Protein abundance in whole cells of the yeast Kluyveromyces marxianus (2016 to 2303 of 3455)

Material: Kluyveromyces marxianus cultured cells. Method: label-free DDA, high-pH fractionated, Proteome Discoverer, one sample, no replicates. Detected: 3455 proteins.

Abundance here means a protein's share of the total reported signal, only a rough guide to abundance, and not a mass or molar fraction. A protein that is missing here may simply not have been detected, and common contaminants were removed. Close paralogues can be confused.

2016. PRK1 – Actin-regulating kinase PRK1 — 12 ppm
2017. YVC1 – Calcium channel YVC1 — 12 ppm
2018. MGM101 – Mitochondrial genome maintenance protein MGM101 — 12 ppm
2019. LTP1 – Low molecular weight phosphotyrosine protein phosphatase — 12 ppm
2020. DBP8 – ATP-dependent RNA helicase DBP8 — 12 ppm
2021. RGI1 – Uncharacterized protein YIL057C — 12 ppm
2022. TAF9 – Transcription initiation factor TFIID subunit 9 — 12 ppm
2023. USE1 – Protein transport protein USE1 — 12 ppm
2024. DBP7 – ATP-dependent RNA helicase DBP7 — 12 ppm
2025. DRS2 – Phospholipid-transporting ATPase — 12 ppm
2026. RFA2 – Replication factor A protein 2 — 12 ppm
2027. KLMA_40288 – Uncharacterized protein — 12 ppm
2028. KLMA_50098 – Fungal_trans super family conserved domain — 12 ppm
2029. KLMA_70355 – Uncharacterized protein YBL029C-A — 12 ppm
2030. MGM1 – Dynamin-like GTPase MGM1 — 12 ppm
2031. DCD1 – Deoxycytidylate deaminase — 12 ppm
2032. KLMA_20131 – Golgi apparatus membrane protein TVP15 — 12 ppm
2033. PEX3 – Peroxisomal biogenesis factor 3 — 12 ppm
2034. IOC4 – ISWI one complex protein 4 — 12 ppm
2035. ALG11 – Alpha-1,2-mannosyltransferase — 12 ppm
2036. APM4 – AP-2 complex subunit mu — 12 ppm
2037. PPM1 – Leucine carboxyl methyltransferase 1 — 11 ppm
2038. TFA2 – Transcription initiation factor IIE subunit beta — 11 ppm
2039. RAD7 – DNA repair protein RAD7 — 11 ppm
2040. KLMA_40077 – Uncharacterized protein YMR124W — 11 ppm
2041. PMT6 – Dolichyl-phosphate-mannose--protein mannosyltransferase 6 — 11 ppm
2042. KLMA_20183 – Uncharacterized protein — 11 ppm
2043. KLMA_20605 – Mitochondrial chaperone BCS1 — 11 ppm
2044. KLMA_30095 – Signal recognition particle subunit SRP21 — 11 ppm
2045. KLMA_70324 – Transcriptional activator of sulfur metabolism — 11 ppm
2046. KLMA_30369 – Uncharacterized protein — 11 ppm
2047. GAL10 – Bifunctional protein GAL10 — 11 ppm
2048. KLMA_60309 – Putative pterin-4-alpha-carbinolamine dehydratase — 11 ppm
2049. KLMA_40282 – Uncharacterized protein YJL016W/YJL017W — 11 ppm
2050. KLMA_20678 – Uncharacterized mitochondrial carrier YMR166C — 11 ppm
2051. DBP4 – RNA helicase — 11 ppm
2052. KLMA_60231 – Maf-like protein YOR111W — 11 ppm
2053. SEC9 – Protein transport protein SEC9 — 11 ppm
2054. PRI2 – DNA primase large subunit — 11 ppm
2055. VPS53 – Uncharacterized protein — 11 ppm
2056. KLMA_20377 – Putative carboxymethylenebutenolidase — 11 ppm
2057. KLMA_70213 – Dilute domain-containing protein YPR089W — 11 ppm
2058. SLH1 – Antiviral helicase SLH1 — 11 ppm
2059. KLMA_20194 – UPF0613 protein PB24D3.06c — 11 ppm
2060. RIB2 – Bifunctional protein RIB2 — 11 ppm
2061. TMN3 – Transmembrane 9 superfamily member — 11 ppm
2062. TEX1 – Protein TEX1 — 11 ppm
2063. PEX11 – Peroxisomal membrane protein PMP27 — 11 ppm
2064. KAP120 – Importin beta-like protein KAP120 — 11 ppm
2065. YIF1 – Protein transport protein YIF1 — 11 ppm
2066. KLMA_80086 – Uncharacterized protein YOR020W-A — 11 ppm
2067. NOB1 – 20S-pre-rRNA D-site endonuclease NOB1 — 11 ppm
2068. YAR1 – Ankyrin repeat-containing protein YAR1 — 11 ppm
2069. UBC1 – Ubiquitin-conjugating enzyme E2-24 kDa — 11 ppm
2070. KLMA_70209 – Uncharacterized PH domain-containing protein YPR091C — 11 ppm
2071. KLMA_10324 – THO complex subunit THP2 — 11 ppm
2072. KLMA_40132 – Transcription activator — 11 ppm
2073. SEH1 – Nucleoporin SEH1 — 11 ppm
2074. SGF73 – SAGA-associated factor 73 — 11 ppm
2075. RIM2 – Mitochondrial carrier protein RIM2 — 11 ppm
2076. CAR1 – Arginase — 11 ppm
2077. LSM6 – U6 snRNA-associated Sm-like protein LSm6 — 11 ppm
2078. FRQ1 – Calcium-binding protein NCS-1 — 11 ppm
2079. RIM20 – pH-response regulator protein palA/RIM20 — 11 ppm
2080. EFR3 – Protein EFR3 — 11 ppm
2081. RIB3 – 3,4-dihydroxy-2-butanone 4-phosphate synthase — 11 ppm
2082. MBP1 – Transcription factor MBP1 — 11 ppm
2083. RET1 – DNA-directed RNA polymerase subunit beta — 11 ppm
2084. SEC5 – Exocyst complex component SEC5 — 11 ppm
2085. PGM3 – Phosphoglucomutase YMR278W — 11 ppm
2086. KLMA_60553 – Putative agmatinase 1 — 11 ppm
2087. SPB4 – RNA helicase — 11 ppm
2088. KLMA_40148 – Putative aryl-alcohol dehydrogenase YPL088W — 11 ppm
2089. SIL1 – Nucleotide exchange factor SIL1 — 11 ppm
2090. ALG9 – Mannosyltransferase — 11 ppm
2091. DCW1 – Mannan endo-1,6-alpha-mannosidase — 10 ppm
2092. ERG24 – Delta(14)-sterol reductase — 10 ppm
2093. ROK1 – ATP-dependent RNA helicase ROK1 — 10 ppm
2094. CNB1 – Calcineurin subunit B — 10 ppm
2095. HST2 – NAD-dependent protein deacetylase — 10 ppm
2096. RGC1 – Protein ASK10 — 10 ppm
2097. TFC7 – Transcription factor tau 55 kDa subunit — 10 ppm
2098. SIP5 – Protein SIP5 — 10 ppm
2099. FYV7 – rRNA-processing protein FYV7 — 10 ppm
2100. TFB3 – RNA polymerase II transcription factor B subunit 3 — 10 ppm
2101. TOA1 – Transcription initiation factor IIA large subunit — 10 ppm
2102. TSC10 – 3-ketodihydrosphingosine reductase TSC10 — 10 ppm
2103. GTB1 – Glucosidase 2 subunit beta — 10 ppm
2104. KLMA_10600 – Uncharacterized ABC transporter ATP-binding protein YDR061W — 10 ppm
2105. UBP2 – Ubiquitin carboxyl-terminal hydrolase 2 — 10 ppm
2106. RIB7 – 5-amino-6-(5-phosphoribosylamino)uracil reductase — 10 ppm
2107. PPN1 – Endopolyphosphatase — 10 ppm
2108. PRX1a – Peroxiredoxin-like protein DDB_G0282517 — 10 ppm
2109. IOC2 – ISWI one complex protein 2 — 10 ppm
2110. rhb1 – GTP-binding protein rhb1 — 10 ppm
2111. CDC14 – Tyrosine-protein phosphatase CDC14 — 10 ppm
2112. KLMA_60051 – Probable 26S proteasome regulatory subunit p28 — 10 ppm
2113. KEL3 – Kelch repeat-containing protein 3 — 10 ppm
2114. FZO1 – Transmembrane GTPase FZO1 — 10 ppm
2115. PHA2 – Putative prephenate dehydratase — 10 ppm
2116. YPK9 – Cation-transporting ATPase — 10 ppm
2117. SEC3 – Exocyst complex component SEC3 — 10 ppm
2118. AKR1 – Palmitoyltransferase — 10 ppm
2119. MTO1 – Mitochondrial translation optimization protein 1 — 10 ppm
2120. BRE5 – UBP3-associated protein BRE5 — 10 ppm
2121. RGA1 – Rho-type GTPase-activating protein 1 — 10 ppm
2122. RNT1 – Ribonuclease 3 — 10 ppm
2123. TFC4 – Transcription factor tau 131 kDa subunit — 10 ppm
2124. PHO23 – Chromatin modification-related protein — 10 ppm
2125. KLMA_30026 – Uncharacterized RNA-binding protein YKL214C — 10 ppm
2126. SST2 – Protein SST2 — 9.9 ppm
2127. REG1 – Protein HEX2 — 9.9 ppm
2128. OCH1 – Initiation-specific alpha-1 — 9.9 ppm
2129. PUT4 – Proline-specific permease — 9.9 ppm
2130. DDI1 – DNA damage-inducible protein 1 — 9.9 ppm
2131. KLMA_30481 – Glyoxalase super family protein — 9.9 ppm
2132. SMD2 – Small nuclear ribonucleoprotein Sm D2 — 9.8 ppm
2133. MST1 – Threonyl-tRNA synthetase — 9.8 ppm
2134. KLMA_20651 – Binder of USO1 and GRH1 protein 1 — 9.8 ppm
2135. KLMA_20593 – Uncharacterized mitochondrial outer membrane protein YDR381C-A — 9.7 ppm
2136. EGT2 – Uncharacterized protein — 9.7 ppm
2137. APS2 – AP complex subunit sigma — 9.7 ppm
2138. TRM61 – tRNA (adenine(58)-N(1))-methyltransferase catalytic subunit TRM61 — 9.7 ppm
2139. POL3 – DNA polymerase — 9.7 ppm
2140. SMB1 – Small nuclear ribonucleoprotein-associated protein B — 9.7 ppm
2141. CAB2 – Uncharacterized protein YIL083C — 9.7 ppm
2142. ERG7 – Terpene cyclase/mutase family member — 9.7 ppm
2143. DAS2 – Putative uridine kinase YDR020C — 9.6 ppm
2144. KLMA_30337 – Mannosyl-oligosaccharide glucosidase — 9.6 ppm
2145. TAF2 – Transcription initiation factor TFIID subunit 2 — 9.6 ppm
2146. KLMA_40319 – Uncharacterized membrane protein YMR034C — 9.6 ppm
2147. SFL1 – Flocculation suppression protein — 9.6 ppm
2148. VHS3 – Protein VHS3 — 9.6 ppm
2149. WTM2 – Transcriptional modulator WTM2 — 9.6 ppm
2150. NUP84 – Nuclear pore complex protein — 9.6 ppm
2151. KLMA_20645 – Protein HLJ1 — 9.6 ppm
2152. KLMA_70066 – Conserved hypothetical membrane protein — 9.5 ppm
2153. KLMA_10578 – Uncharacterized protein YML108W — 9.5 ppm
2154. HSE1 – Class E vacuolar protein-sorting machinery protein HSE1 — 9.5 ppm
2155. PIK1 – Phosphatidylinositol 4-kinase PIK1 — 9.5 ppm
2156. KLMA_20754 – CRE-binding bZIP protein SKO1 — 9.4 ppm
2157. fap2 – L-saccharopine oxidase — 9.4 ppm
2158. MED2 – Mediator of RNA polymerase II transcription subunit 2 — 9.4 ppm
2159. PAN6 – Pantoate--beta-alanine ligase — 9.4 ppm
2160. SIA1 – Protein SIA1 — 9.4 ppm
2161. ABD1 – mRNA cap guanine-N7 methyltransferase — 9.3 ppm
2162. KLMA_50303 – Protein PAR32Protein phosphorylated after rapamycin 32 — 9.3 ppm
2163. MED7 – Mediator of RNA polymerase II transcription subunit 7 — 9.3 ppm
2164. KLMA_30533 – 4,5-DOPA dioxygenase extradiol-like protein — 9.3 ppm
2165. SEC8 – Exocyst complex component SEC8 — 9.3 ppm
2166. SPE2 – S-adenosylmethionine decarboxylase proenzyme — 9.3 ppm
2167. AEP1 – ATPase expression protein 1 — 9.3 ppm
2168. VMS1 – Zinc finger protein YDR049W — 9.3 ppm
2169. DPH1 – 2-(3-amino-3-carboxypropyl)histidine synthase subunit 1 — 9.3 ppm
2170. PRI1 – DNA primase — 9.3 ppm
2171. P08263ups – Glutathione S-transferase A1 (Chain 2-222) — 9.3 ppm
2172. TAP42 – Type 2A phosphatase-associated protein 42 — 9.3 ppm
2173. GAL1 – Galactokinase — 9.3 ppm
2174. KLMA_60072 – Uncharacterized GTP-binding protein YGR210C — 9.3 ppm
2175. PXR1 – Protein PXR1 — 9.2 ppm
2176. LIPB – Octanoyltransferase — 9.2 ppm
2177. ICE2 – Protein ICE2 — 9.2 ppm
2178. COQ4 – Ubiquinone biosynthesis protein COQ4, mitochondrial — 9.2 ppm
2179. KLMA_10502 – Rtt102p super family — 9.2 ppm
2180. TAF10 – Transcription initiation factor TFIID subunit 10 — 9.2 ppm
2181. KLMA_70065 – Uncharacterized protein YDL063C — 9.2 ppm
2182. YCK3 – Casein kinase I homolog 3 — 9.2 ppm
2183. SLI1 – N-acetyltransferase SLI1 — 9.1 ppm
2184. TAF14 – Transcription initiation factor TFIID subunit 14 — 9.1 ppm
2185. YEL1 – PH and SEC7 domain-containing protein YBL060W — 9.1 ppm
2186. POP1 – Ribonucleases P/MRP protein subunit POP1 — 9.1 ppm
2187. KLMA_10202 – Uncharacterized protein C12G12.12 — 9.1 ppm
2188. FSH1 – Family of serine hydrolases 1 — 9.1 ppm
2189. DOG2 – 2-deoxyglucose-6-phosphate phosphatase 2 — 9 ppm
2190. CAR2 – Ornithine aminotransferase — 9 ppm
2191. PTC5 – Protein phosphatase 2C homolog 5 — 9 ppm
2192. APL3 – AP-2 complex subunit alpha — 9 ppm
2193. KLMA_10136 – Uncharacterized protein YJR098C — 9 ppm
2194. BET4 – Protein prenyltransferase — 9 ppm
2195. CHS6 – Chitin biosynthesis protein CHS6 — 9 ppm
2196. TRM44 – tRNA (Uracil-O(2)-)-methyltransferase — 8.9 ppm
2197. AOS1 – DNA damage tolerance protein RHC31 — 8.9 ppm
2198. LIP1 – Ceramide synthase subunit LIP1 — 8.9 ppm
2199. uapC – Purine permease — 8.9 ppm
2200. TIP20 – Protein transport protein TIP20 — 8.9 ppm
2201. JIP5 – WD repeat-containing protein JIP5 — 8.9 ppm
2202. UTP18 – U3 small nucleolar RNA-associated protein 18 — 8.9 ppm
2203. KLMA_70348 – Uncharacterized protein YBR085C-A — 8.9 ppm
2204. MXR2 – Peptide-methionine (R)-S-oxide reductase — 8.9 ppm
2205. BUD22 – Bud site selection protein 22 — 8.8 ppm
2206. SYH1 – Uncharacterized protein YPL105C — 8.8 ppm
2207. EXO84 – Exocyst complex component EXO84 — 8.8 ppm
2208. KLMA_20101 – Sterol-sensing super family — 8.8 ppm
2209. ERV1 – Sulfhydryl oxidase — 8.7 ppm
2210. MOG1 – Nuclear import protein MOG1 — 8.7 ppm
2211. ISU1 – Iron-sulfur cluster assembly protein — 8.6 ppm
2212. ADD66 – Proteasome assembly chaperone 2 — 8.6 ppm
2213. AFG2 – ATPase family gene 2 protein — 8.6 ppm
2214. FAP7 – Adenylate kinase isoenzyme 6 homolog — 8.6 ppm
2215. ISC1 – Inositol phosphosphingolipids phospholipase C — 8.6 ppm
2216. TAO3 – Cell morphogenesis protein PAG1 — 8.6 ppm
2217. TAZ1 – Tafazzin family protein — 8.5 ppm
2218. DCP1 – mRNA-decapping enzyme subunit 1 — 8.5 ppm
2219. KLMA_40301 – UPF0067 GAF domain-containing protein YKL069W — 8.5 ppm
2220. ALG12 – Mannosyltransferase — 8.5 ppm
2221. TOA2 – Transcription initiation factor IIA subunit 2 — 8.5 ppm
2222. VNX1 – Low affinity vacuolar monovalent cation/H(+) antiporter — 8.5 ppm
2223. SEC10 – Exocyst complex component SEC10 — 8.5 ppm
2224. KLMA_50251 – J protein JJJ2 — 8.5 ppm
2225. KLMA_40334 – LMBR1 domain-containing protein 2 homolog — 8.5 ppm
2226. COG6 – Conserved oligomeric Golgi complex subunit 6 — 8.5 ppm
2227. RKR1 – RING finger protein YMR247C — 8.5 ppm
2228. KLMA_60453 – Uncharacterized protein — 8.5 ppm
2229. KLMA_20460 – Uncharacterized mitochondrial carrier YPR011C — 8.5 ppm
2230. BRN1 – Condensin complex subunit 2 — 8.4 ppm
2231. HIS6 – 1-(5-phosphoribosyl)-5-[(5-phosphoribosylamino)methylideneamino] imidazole-4-carboxamide isomerase — 8.4 ppm
2232. COX23 – Cytochrome c oxidase-assembly factor COX23 — 8.4 ppm
2233. KLMA_20469 – ATP-dependent (S)-NAD(P)H-hydrate dehydratase — 8.4 ppm
2234. VPS60 – Vacuolar protein-sorting-associated protein 60 — 8.4 ppm
2235. IES1 – Ino eighty subunit 1 — 8.4 ppm
2236. PBN1 – Protein PBN1 — 8.4 ppm
2237. KTI12 – Protein KTI12 — 8.4 ppm
2238. RTM1 – Protein RTM1 — 8.3 ppm
2239. MEF2 – Ribosome-releasing factor 2, mitochondrial — 8.3 ppm
2240. ELP6 – Elongator complex protein 6 — 8.3 ppm
2241. CWH41 – Mannosyl-oligosaccharide glucosidase — 8.3 ppm
2242. VPS52 – Vacuolar protein sorting-associated protein 52 — 8.3 ppm
2243. HDA3 – HDA1 complex subunit 3 — 8.3 ppm
2244. KLMA_70292 – Conserved oligomeric Golgi complex subunit 2 — 8.2 ppm
2245. CAF16 – CCR4-associated factor 16 — 8.2 ppm
2246. KLMA_50602 – PAPA-1 super family conserved domain — 8.2 ppm
2247. SRO77 – Protein SNI2 — 8.2 ppm
2248. SET1 – Histone-lysine N-methyltransferase, H3 lysine-4 specific — 8.2 ppm
2249. RPC34 – DNA-directed RNA polymerase III subunit RPC6 — 8.2 ppm
2250. AIM43 – Mitochondrial protein FMP14 — 8.2 ppm
2251. SOU2 – Sorbose reductase homolog SOU2 — 8.1 ppm
2252. THI20 – Phosphomethylpyrimidine kinase THI20 — 8.1 ppm
2253. MCH5 – Riboflavin transporter MCH5 — 8.1 ppm
2254. PIF1 – ATP-dependent DNA helicase PIF1 — 8.1 ppm
2255. PHO2 – Regulatory protein PHO2 — 8.1 ppm
2256. SLM5 – Asparaginyl-tRNA synthetase — 8 ppm
2257. BNI5 – Bud neck protein 5 — 8 ppm
2258. DAS1 – F-box protein YJL149W — 8 ppm
2259. POL31 – DNA polymerase delta small subunit — 8 ppm
2260. RHO2 – GTP-binding protein RHO2 — 8 ppm
2261. ALF1 – Cell polarity protein alp11 — 8 ppm
2262. YVH1 – Tyrosine-protein phosphatase YVH1 — 8 ppm
2263. KLMA_20249 – UPF0743 protein YCR087C-A — 8 ppm
2264. UTP25 – U3 small nucleolar RNA-associated protein 25 — 8 ppm
2265. TRZ1 – Ribonuclease Z — 7.9 ppm
2266. GCN5 – Histone acetyltransferase GCN5 — 7.9 ppm
2267. KOG1 – Target of rapamycin complex 1 subunit KOG1 — 7.9 ppm
2268. IPI3 – Pre-rRNA-processing protein IPI3 — 7.9 ppm
2269. TFB2 – RNA polymerase II transcription factor B subunit 2 — 7.9 ppm
2270. SIT4 – Serine/threonine-protein phosphatase — 7.9 ppm
2271. HIR2 – Protein HIR — 7.9 ppm
2272. KLMA_70275 – Protein BSP1 — 7.8 ppm
2273. KLMA_10749 – Uncharacterized protein YPL067C — 7.8 ppm
2274. SMC6 – Structural maintenance of chromosomes protein 6 — 7.8 ppm
2275. RRP15 – Ribosomal RNA-processing protein 15 — 7.8 ppm
2276. ECM14 – Protein ECM14 — 7.8 ppm
2277. FPK1 – Probable serine/threonine-protein kinase YNR047W — 7.8 ppm
2278. RRP46 – Exosome complex component RRP46 — 7.8 ppm
2279. TRM6 – tRNA (adenine(58)-N(1))-methyltransferase non-catalytic subunit TRM6 — 7.8 ppm
2280. STV1 – V-type proton ATPase subunit a — 7.8 ppm
2281. KLMA_50202 – DUF3445 super family conserved domain — 7.8 ppm
2282. RRP40 – Exosome complex component RRP40 — 7.8 ppm
2283. SSL2 – DNA repair helicase RAD25 — 7.8 ppm
2284. RNH70 – RNA exonuclease 1 — 7.7 ppm
2285. GCN2 – Serine/threonine-protein kinase GCN2 — 7.7 ppm
2286. HDA2 – HDA1 complex subunit 2 — 7.7 ppm
2287. ASG1 – Cutinase transcription factor 1 alpha — 7.7 ppm
2288. PKP1 – Protein-serine/threonine kinase — 7.7 ppm
2289. RNA15 – mRNA 3'-end-processing protein RNA15 — 7.7 ppm
2290. RAI1 – Protein RAI1 — 7.6 ppm
2291. ROY1 – Uncharacterized protein YMR258C — 7.6 ppm
2292. CFT2 – Cleavage and polyadenylation specificity factor subunit 2 — 7.6 ppm
2293. BET2 – Geranylgeranyl transferase type-2 subunit beta — 7.6 ppm
2294. KLMA_70368 – Uncharacterized protein YDR056C — 7.6 ppm
2295. LSM1 – U6 snRNA-associated Sm-like protein LSm1 — 7.6 ppm
2296. KLMA_80219 – Uncharacterized protein YOR093C — 7.6 ppm
2297. CEX1 – Uncharacterized protein YOR112W — 7.5 ppm
2298. RTS2 – Zinc finger protein RTS2 — 7.5 ppm
2299. APM3 – AP-3 complex subunit mu — 7.5 ppm
2300. KLMA_50211 – Uncharacterized membrane protein YGR026W — 7.5 ppm
2301. DTD1 – D-aminoacyl-tRNA deacylase — 7.5 ppm
2302. CSN12 – COP9 signalosome complex subunit 12 — 7.5 ppm
2303. BUD5 – RasGEF super family — 7.5 ppm